== Chlorocebus sabaeus MYO1D Myosin ID [A0A0D9R221] ==

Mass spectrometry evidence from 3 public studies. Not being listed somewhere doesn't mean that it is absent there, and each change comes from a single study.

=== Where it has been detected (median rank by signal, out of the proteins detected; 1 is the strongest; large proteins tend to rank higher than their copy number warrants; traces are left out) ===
COS-7 cells; #1300 of 7900 (1 study)
Vero E6 cells (Chlorocebus sabaeus with Severe acute respiratory syndrome coronavirus 2); #2000 of 5300 (2 studies, 1500 to 2500)
Vero E6 cells; #2900 of 6100 (1 study)